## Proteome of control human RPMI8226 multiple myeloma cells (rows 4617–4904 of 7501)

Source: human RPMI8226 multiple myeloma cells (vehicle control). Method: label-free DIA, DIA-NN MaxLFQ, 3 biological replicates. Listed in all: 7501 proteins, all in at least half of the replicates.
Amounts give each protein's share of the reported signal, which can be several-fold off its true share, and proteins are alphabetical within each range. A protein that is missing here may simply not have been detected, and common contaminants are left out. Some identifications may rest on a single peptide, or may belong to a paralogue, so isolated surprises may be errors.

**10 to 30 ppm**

| symbol | accession | description |
| --- | --- | --- |
| AAR2 | Q9Y312 | Protein AAR2 homolog |
| ABHD6 | Q9BV23 | Monoacylglycerol lipase ABHD6 |
| ABRAXAS2 | Q15018 | BRISC complex subunit Abraxas 2 |
| ACAD11 | Q709F0 | Acyl-CoA dehydrogenase family member 11 |
| ACTR5 | Q9H9F9 | Actin-related protein 5 |
| ADCY7 | P51828 | Adenylate cyclase type 7 |
| AFTPH | Q6ULP2 | Aftiphilin |
| AIG1 | Q9NVV5 | Androgen-induced gene 1 protein |
| AKT2 | P31751 | RAC-beta serine/threonine-protein kinase |
| ALG13 | Q9NP73 | UDP-N-acetylglucosamine transferase subunit ALG13 |
| ALKBH3 | Q96Q83 | Alpha-ketoglutarate-dependent dioxygenase alkB homolog 3 |
| AMPD3 | Q01432 | AMP deaminase 3 |
| ANAPC10 | Q9UM13 | Anaphase-promoting complex subunit 10 |
| ANAPC16 | Q96DE5 | Anaphase-promoting complex subunit 16 |
| ANKRD10 | Q9NXR5 | Ankyrin repeat domain-containing protein 10 |
| ANKRD17 | O75179 | Ankyrin repeat domain-containing protein 17 |
| ARAP1 | Q96P48 | Arf-GAP with Rho-GAP domain, ANK repeat and PH domain-containing protein 1 |
| ARFIP2 | P53365 | Arfaptin-2 |
| ARRDC1 | Q8N5I2 | Arrestin domain-containing protein 1 |
| ASMTL | O95671 | Probable bifunctional dTTP/UTP pyrophosphatase/methyltransferase protein |
| ATG2A | Q2TAZ0 | Autophagy-related protein 2 homolog A |
| BCL2L13 | Q9BXK5 | Bcl-2-like protein 13 |
| BECN1 | Q14457 | Beclin-1 |
| BST2 | Q10589 | Bone marrow stromal antigen 2 |
| BTD | P43251 | Biotinidase |
| C1orf50 | Q9BV19 | Uncharacterized protein C1orf50 |
| C2orf76 | Q3KRA6 | UPF0538 protein C2orf76 |
| C8orf82 | Q6P1X6 | UPF0598 protein C8orf82 |
| CARNMT1 | Q8N4J0 | Carnosine N-methyltransferase |
| CASK | O14936 | Peripheral plasma membrane protein CASK |
| CASP2 | P42575 | Caspase-2 |
| CASP9 | P55211 | Caspase-9 |
| CCDC50 | Q8IVM0 | Coiled-coil domain-containing protein 50 |
| CCDC9 | Q9Y3X0 | Coiled-coil domain-containing protein 9 |
| CCNH | P51946 | Cyclin-H |
| CCPG1 | Q9ULG6 | Cell cycle progression protein 1 |
| CDC26 | Q8NHZ8 | Anaphase-promoting complex subunit CDC26 |
| CDK5RAP1 | Q96SZ6 | Mitochondrial tRNA methylthiotransferase CDK5RAP1 |
| CHKA | P35790 | Choline kinase alpha |
| CHRM3 | P20309 | Muscarinic acetylcholine receptor M3 |
| CLK3 | P49761 | Dual specificity protein kinase CLK3 |
| CLN6 | Q9NWW5 | Ceroid-lipofuscinosis neuronal protein 6 |
| CNPY1 | Q3B7I2 | Protein canopy homolog 1 |
| CNPY4 | Q8N129 | Protein canopy homolog 4 |
| COBLL1 | Q53SF7 | Cordon-bleu protein-like 1 |
| COMMD10 | Q9Y6G5 | COMM domain-containing protein 10 |
| CPTP | Q5TA50 | Ceramide-1-phosphate transfer protein |
| CSNK1E | P49674 | Casein kinase I isoform epsilon |
| CTU1 | Q7Z7A3 | Cytoplasmic tRNA 2-thiolation protein 1 |
| CWF19L2 | Q2TBE0 | CWF19-like protein 2 |
| CYB5R4 | Q7L1T6 | Cytochrome b5 reductase 4 |
| DAG1 | Q14118 | Dystroglycan 1 |
| DAXX | Q9UER7 | Death domain-associated protein 6 |
| DCTN6 | O00399 | Dynactin subunit 6 |
| DENND4B | O75064 | DENN domain-containing protein 4B |
| DGCR8 | Q8WYQ5 | Microprocessor complex subunit DGCR8 |
| DHX33 | Q9H6R0 | ATP-dependent RNA helicase DHX33 |
| DHX35 | Q9H5Z1 | Probable ATP-dependent RNA helicase DHX35 |
| DLGAP5 | Q15398 | Disks large-associated protein 5 |
| DNAJC16 | Q9Y2G8 | DnaJ homolog subfamily C member 16 |
| DNAJC17 | Q9NVM6 | DnaJ homolog subfamily C member 17 |
| DSN1 | Q9H410 | Kinetochore-associated protein DSN1 homolog |
| DUSP3 | P51452 | Dual specificity protein phosphatase 3 |
| E2F4 | Q16254 | Transcription factor E2F4 |
| ENO2 | P09104 | Gamma-enolase |
| ENPP4 | Q9Y6X5 | Bis(5'-adenosyl)-triphosphatase ENPP4 |
| EOGT | Q5NDL2 | EGF domain-specific O-linked N-acetylglucosamine transferase |
| EPM2AIP1 | Q7L775 | EPM2A-interacting protein 1 |
| ERCC4 | Q92889 | DNA repair endonuclease XPF |
| ETNK1 | Q9HBU6 | Ethanolamine kinase 1 |
| FAM111B | Q6SJ93 | Serine protease FAM111B |
| FAM174A | Q8TBP5 | Membrane protein FAM174A |
| FARP2 | O94887 | FERM, ARHGEF and pleckstrin domain-containing protein 2 |
| FBRS | Q9HAH7 | Probable fibrosin-1 |
| FBXO3 | Q9UK99 | F-box only protein 3 |
| FGFR1OP2 | Q9NVK5 | FGFR1 oncogene partner 2 |
| FKBP10 | Q96AY3 | Peptidyl-prolyl cis-trans isomerase FKBP10 |
| FLYWCH2 | Q96CP2 | FLYWCH family member 2 |
| FTH1 | P02794 | Ferritin heavy chain |
| GFER | P55789 | FAD-linked sulfhydryl oxidase ALR |
| GGA2 | Q9UJY4 | ADP-ribosylation factor-binding protein GGA2 |
| GGPS1 | O95749 | Geranylgeranyl pyrophosphate synthase |
| GMNN | O75496 | Geminin |
| GOLGA7 | Q7Z5G4 | Golgin subfamily A member 7 |
| GON4L | Q3T8J9 | GON-4-like protein |
| GTPBP3 | Q969Y2 | 5-taurinomethyluridine-[tRNA] synthase subunit GTPB3, mitochondrial |
| HACL1 | Q9UJ83 | 2-hydroxyacyl-CoA lyase 1 |
| HDDC2 | Q7Z4H3 | 5'-deoxynucleotidase HDDC2 |
| HEATR5B | Q9P2D3 | HEAT repeat-containing protein 5B |
| HELLS | Q9NRZ9 | Lymphoid-specific helicase |
| HLA-DPA1 | P20036 | HLA class II histocompatibility antigen, DP alpha 1 chain |
| HLA-DQB1 | P01920 | HLA class II histocompatibility antigen, DQ beta 1 chain |
| HLA-E | P13747 | HLA class I histocompatibility antigen, alpha chain E |
| HOMER3 | Q9NSC5 | Homer protein homolog 3 |
| HSD11B1 | P28845 | 11-beta-hydroxysteroid dehydrogenase 1 |
| IFT52 | Q9Y366 | Intraflagellar transport protein 52 homolog |
| IL4I1 | Q96RQ9 | L-amino-acid oxidase |
| IL6ST | P40189 | Interleukin-6 receptor subunit beta |
| INPP4A | Q96PE3 | Inositol polyphosphate-4-phosphatase type I A |
| INTS6 | Q9UL03 | Integrator complex subunit 6 |
| IPO8 | O15397 | Importin-8 |
| ITPK1 | Q13572 | Inositol-tetrakisphosphate 1-kinase |
| JMY | Q8N9B5 | Junction-mediating and -regulatory protein |
| JUNB | P17275 | Transcription factor JunB |
| KHDRBS3 | O75525 | KH domain-containing, RNA-binding, signal transduction-associated protein 3 |
| KIDINS220 | Q9ULH0 | Kinase D-interacting substrate of 220 kDa |
| KLC4 | Q9NSK0 | Kinesin light chain 4 |
| KMT2A | Q03164 | Histone-lysine N-methyltransferase 2A |
| KRAS | P01116 | GTPase KRas |
| KRIT1 | O00522 | Krev interaction trapped protein 1 |
| KTI12 | Q96EK9 | Protein KTI12 homolog |
| LENG9 | Q96B70 | Leukocyte receptor cluster member 9 |
| LGALS2 | P05162 | Galectin-2 |
| LPIN1 | Q14693 | Phosphatidate phosphatase LPIN1 |
| LRRC20 | Q8TCA0 | Leucine-rich repeat-containing protein 20 |
| LSR | Q86X29 | Lipolysis-stimulated lipoprotein receptor |
| MADD | Q8WXG6 | MAP kinase-activating death domain protein |
| MAGEA9 | P43362 | Melanoma-associated antigen 9 |
| MAGEB4 | O15481 | Melanoma-associated antigen B4 |
| MAN1A2 | O60476 | Mannosyl-oligosaccharide 1,2-alpha-mannosidase IB |
| MAN2C1 | Q9NTJ4 | Alpha-mannosidase 2C1 |
| MAP3K7 | O43318 | Mitogen-activated protein kinase kinase kinase 7 |
| MAP7D3 | Q8IWC1 | MAP7 domain-containing protein 3 |
| MAPKAPK2 | P49137 | MAP kinase-activated protein kinase 2 |
| MAPRE2 | Q15555 | Microtubule-associated protein RP/EB family member 2 |
| MARK3 | P27448 | MAP/microtubule affinity-regulating kinase 3 |
| MBD4 | O95243 | Methyl-CpG-binding domain protein 4 |
| MBNL3 | Q9NUK0 | Muscleblind-like protein 3 |
| MCU | Q8NE86 | Calcium uniporter protein, mitochondrial |
| MED10 | Q9BTT4 | Mediator of RNA polymerase II transcription subunit 10 |
| MED16 | Q9Y2X0 | Mediator of RNA polymerase II transcription subunit 16 |
| MED4 | Q9NPJ6 | Mediator of RNA polymerase II transcription subunit 4 |
| MED8 | Q96G25 | Mediator of RNA polymerase II transcription subunit 8 |
| MEIS1 | O00470 | Homeobox protein Meis1 |
| MEN1 | O00255 | Menin |
| MINDY3 | Q9H8M7 | Ubiquitin carboxyl-terminal hydrolase MINDY-3 |
| MRPS24 | Q96EL2 | Small ribosomal subunit protein uS3m |
| MSRB2 | Q9Y3D2 | Methionine-R-sulfoxide reductase B2, mitochondrial |
| MTERF3 | Q96E29 | Transcription termination factor 3, mitochondrial |
| MTFMT | Q96DP5 | Methionyl-tRNA formyltransferase, mitochondrial |
| MTMR1 | Q13613 | Phosphatidylinositol-3-phosphate phosphatase MTMR1 |
| MYC | P01106 | Myc proto-oncogene protein |
| NAA11 | Q9BSU3 | N-alpha-acetyltransferase 11 |
| NADK | O95544 | NAD kinase |
| NADK2 | Q4G0N4 | NAD kinase 2, mitochondrial |
| NARF | Q9UHQ1 | Nuclear prelamin A recognition factor |
| NCAPD3 | P42695 | Condensin-2 complex subunit D3 |
| NCOA2 | Q15596 | Nuclear receptor coactivator 2 |
| NECAP1 | Q8NC96 | Adaptin ear-binding coat-associated protein 1 |
| NEDD1 | Q8NHV4 | Protein NEDD1 |
| NF1 | P21359 | Neurofibromin |
| NFKBIB | Q15653 | NF-kappa-B inhibitor beta |
| NFXL1 | Q6ZNB6 | NF-X1-type zinc finger protein NFXL1 |
| NKTR | P30414 | NK-tumor recognition protein |
| NME7 | Q9Y5B8 | Nucleoside diphosphate kinase homolog 7 |
| NOPCHAP1 | Q8N5I9 | NOP protein chaperone 1 |
| NPRL3 | Q12980 | GATOR1 complex protein NPRL3 |
| NQO1 | P15559 | NAD(P)H dehydrogenase [quinone] 1 |
| NR2C2 | P49116 | Nuclear receptor subfamily 2 group C member 2 |
| NSMCE4A | Q9NXX6 | Non-structural maintenance of chromosomes element 4 homolog A |
| NSRP1 | Q9H0G5 | Nuclear speckle splicing regulatory protein 1 |
| NUDT4 | Q9NZJ9 | Diphosphoinositol polyphosphate phosphohydrolase 2 |
| OPTN | Q96CV9 | Optineurin |
| PARG | Q86W56 | Poly(ADP-ribose) glycohydrolase |
| PCM1 | Q15154 | Pericentriolar material 1 protein |
| PDK2 | Q15119 | [Pyruvate dehydrogenase (acetyl-transferring)] kinase isozyme 2, mitochondrial |
| PEG10 | Q86TG7 | Retrotransposon-derived protein PEG10 |
| PEX3 | P56589 | Peroxisomal biogenesis factor 3 |
| PHKA1 | P46020 | Phosphorylase b kinase regulatory subunit alpha, skeletal muscle isoform |
| PHLPP1 | O60346 | PH domain leucine-rich repeat-containing protein phosphatase 1 |
| PI4KB | Q9UBF8 | Phosphatidylinositol 4-kinase beta |
| PIK3CA | P42336 | Phosphatidylinositol 4,5-bisphosphate 3-kinase catalytic subunit alpha isoform |
| PIK3R2 | O00459 | Phosphatidylinositol 3-kinase regulatory subunit beta |
| PIKFYVE | Q9Y2I7 | 1-phosphatidylinositol 3-phosphate 5-kinase |
| PINX1 | Q96BK5 | PIN2/TERF1-interacting telomerase inhibitor 1 |
| PIP4K2B | P78356 | Phosphatidylinositol 5-phosphate 4-kinase type-2 beta |
| PITPNM1 | O00562 | Membrane-associated phosphatidylinositol transfer protein 1 |
| PLEKHO2 | Q8TD55 | Pleckstrin homology domain-containing family O member 2 |
| PLXNA1 | Q9UIW2 | Plexin-A1 |
| PMS1 | P54277 | PMS1 protein homolog 1 |
| POLR3C | Q9BUI4 | DNA-directed RNA polymerase III subunit RPC3 |
| POLRMT | O00411 | DNA-directed RNA polymerase, mitochondrial |
| PPP6R2 | O75170 | Serine/threonine-protein phosphatase 6 regulatory subunit 2 |
| PREX1 | Q8TCU6 | Phosphatidylinositol 3,4,5-trisphosphate-dependent Rac exchanger 1 protein |
| PRRC2B | Q5JSZ5 | Protein PRRC2B |
| PTRH1 | Q86Y79 | Peptidyl-tRNA hydrolase |
| PYGO2 | Q9BRQ0 | Pygopus homolog 2 |
| QSOX2 | Q6ZRP7 | Sulfhydryl oxidase 2 |
| RAB19 | A4D1S5 | Ras-related protein Rab-19 |
| RAB30 | Q15771 | Ras-related protein Rab-30 |
| RAB3D | O95716 | Ras-related protein Rab-3D |
| RAB4B | P61018 | Ras-related protein Rab-4B |
| RABAC1 | Q9UI14 | Prenylated Rab acceptor protein 1 |
| RAD18 | Q9NS91 | E3 ubiquitin-protein ligase RAD18 |
| RANBP10 | Q6VN20 | Ran-binding protein 10 |
| RANGRF | Q9HD47 | Ran guanine nucleotide release factor |
| RAPGEF6 | Q8TEU7 | Rap guanine nucleotide exchange factor 6 |
| RASA4B/RASA4 | C9J798 | Ras GTPase-activating protein 4B |
| RBM15B | Q8NDT2 | Putative RNA-binding protein 15B |
| RCCD1 | A6NED2 | RCC1 domain-containing protein 1 |
| REEP4 | Q9H6H4 | Receptor expression-enhancing protein 4 |
| RFX1 | P22670 | MHC class II regulatory factor RFX1 |
| RNASEL | Q05823 | 2-5A-dependent ribonuclease |
| RNF123 | Q5XPI4 | E3 ubiquitin-protein ligase RNF123 |
| RNF31 | Q96EP0 | E3 ubiquitin-protein ligase RNF31 |
| RNF7 | Q9UBF6 | RING-box protein 2 |
| RPF1 | Q9H9Y2 | Ribosome production factor 1 |
| RXRA | P19793 | Retinoic acid receptor RXR-alpha |
| SBF1 | O95248 | Myotubularin-related protein 5 |
| SEMA4B | Q9NPR2 | Semaphorin-4B |
| SERPINB6 | P35237 | Serpin B6 |
| SIPA1 | Q96FS4 | Signal-induced proliferation-associated protein 1 |
| SIRPA | P78324 | Tyrosine-protein phosphatase non-receptor type substrate 1 |
| SKA2 | Q8WVK7 | Spindle and kinetochore-associated protein 2 |
| SMC1B | Q8NDV3 | Structural maintenance of chromosomes protein 1B |
| SMG5 | Q9UPR3 | Nonsense-mediated mRNA decay factor SMG5 |
| SMIM11 | P58511 | Small integral membrane protein 11 |
| SMYD5 | Q6GMV2 | Protein-lysine N-trimethyltransferase SMYD5 |
| SPAG5 | Q96R06 | Sperm-associated antigen 5 |
| SPC24 | Q8NBT2 | Kinetochore protein Spc24 |
| SPG7 | Q9UQ90 | Mitochondrial inner membrane m-AAA protease component paraplegin |
| SRGN | P10124 | Serglycin |
| SRR | Q9GZT4 | Serine racemase |
| SRSF8 | Q9BRL6 | Serine/arginine-rich splicing factor 8 |
| STAT5B | P51692 | Signal transducer and activator of transcription 5B |
| STAT6 | P42226 | Signal transducer and activator of transcription 6 |
| STBD1 | O95210 | Starch-binding domain-containing protein 1 |
| STK25 | O00506 | Serine/threonine-protein kinase 25 |
| STRN4 | Q9NRL3 | Striatin-4 |
| STX10 | O60499 | Syntaxin-10 |
| STX8 | Q9UNK0 | Syntaxin-8 |
| SYNJ2BP | P57105 | Synaptojanin-2-binding protein |
| TAF10 | Q12962 | Transcription initiation factor TFIID subunit 10 |
| TAF12 | Q16514 | Transcription initiation factor TFIID subunit 12 |
| TAF5 | Q15542 | Transcription initiation factor TFIID subunit 5 |
| TAF8 | Q7Z7C8 | Transcription initiation factor TFIID subunit 8 |
| TBC1D10B | Q4KMP7 | TBC1 domain family member 10B |
| TBPL1 | P62380 | TATA box-binding protein-like 1 |
| TCAF2 | A6NFQ2 | TRPM8 channel-associated factor 2 |
| TCF20 | Q9UGU0 | Transcription factor 20 |
| TDRD3 | Q9H7E2 | Tudor domain-containing protein 3 |
| TENT2 | Q6PIY7 | Poly(A) RNA polymerase GLD2 |
| TFDP1 | Q14186 | Transcription factor Dp-1 |
| TLR1 | Q15399 | Toll-like receptor 1 |
| TLR9 | Q9NR96 | Toll-like receptor 9 |
| TMCO4 | Q5TGY1 | Transmembrane and coiled-coil domain-containing protein 4 |
| TNFRSF17 | Q02223 | Tumor necrosis factor receptor superfamily member 17 |
| TNRC6B | Q9UPQ9 | Trinucleotide repeat-containing gene 6B protein |
| TRAPPC10 | P48553 | Trafficking protein particle complex subunit 10 |
| TRIM56 | Q9BRZ2 | E3 ubiquitin-protein ligase TRIM56 |
| TRIT1 | Q9H3H1 | tRNA dimethylallyltransferase |
| TRUB1 | Q8WWH5 | Pseudouridylate synthase TRUB1 |
| TSEN54 | Q7Z6J9 | tRNA-splicing endonuclease subunit Sen54 |
| TTC27 | Q6P3X3 | Tetratricopeptide repeat protein 27 |
| TTI2 | Q6NXR4 | TELO2-interacting protein 2 |
| TTK | P33981 | Dual specificity protein kinase TTK |
| TUBGCP4 | Q9UGJ1 | Gamma-tubulin complex component 4 |
| TUT1 | Q9H6E5 | Speckle targeted PIP5K1A-regulated poly(A) polymerase |
| TXNRD2 | Q9NNW7 | Thioredoxin reductase 2, mitochondrial |
| TYW1 | Q9NV66 | S-adenosyl-L-methionine-dependent tRNA 4-demethylwyosine synthase TYW1 |
| UBL7 | Q96S82 | Ubiquitin-like protein 7 |
| UQCC4 | Q4G0I0 | Ubiquinol-cytochrome c reductase complex assembly factor 4 |
| USP4 | Q13107 | Ubiquitin carboxyl-terminal hydrolase 4 |
| VAMP2 | P63027 | Vesicle-associated membrane protein 2 |
| VAMP4 | O75379 | Vesicle-associated membrane protein 4 |
| VMA22 | Q96NT0 | Vacuolar ATPase assembly protein VMA22 |
| WASHC3 | Q9Y3C0 | WASH complex subunit 3 |
| WASHC4 | Q2M389 | WASH complex subunit 4 |
| WDFY1 | Q8IWB7 | WD repeat and FYVE domain-containing protein 1 |
| WDR81 | Q562E7 | WD repeat-containing protein 81 |
| WDR91 | A4D1P6 | WD repeat-containing protein 91 |
| WNK1 | Q9H4A3 | Serine/threonine-protein kinase WNK1 |
| WWP2 | O00308 | NEDD4-like E3 ubiquitin-protein ligase WWP2 |
| YIF1B | Q5BJH7 | Protein YIF1B |
| YIPF5 | Q969M3 | Protein YIPF5 |
| YPEL5 | P62699 | Protein yippee-like 5 |
| YY2 | O15391 | Transcription factor YY2 |
| ZBTB9 | Q96C00 | Zinc finger and BTB domain-containing protein 9 |
| ZDHHC5 | Q9C0B5 | Palmitoyltransferase ZDHHC5 |
| ZFP91 | Q96JP5 | E3 ubiquitin-protein ligase ZFP91 |
| ZFX | P17010 | Zinc finger X-chromosomal protein |
| ZGPAT | Q8N5A5 | Zinc finger CCCH-type with G patch domain-containing protein |
| ZMYND11 | Q15326 | Zinc finger MYND domain-containing protein 11 |
| ZNF592 | Q92610 | Zinc finger protein 592 |
| ZNF687 | Q8N1G0 | Zinc finger protein 687 |
| ZNF800 | Q2TB10 | Zinc finger protein 800 |
| ZNHIT2 | Q9UHR6 | Zinc finger HIT domain-containing protein 2 |
| ZYG11B | Q9C0D3 | Protein zyg-11 homolog B |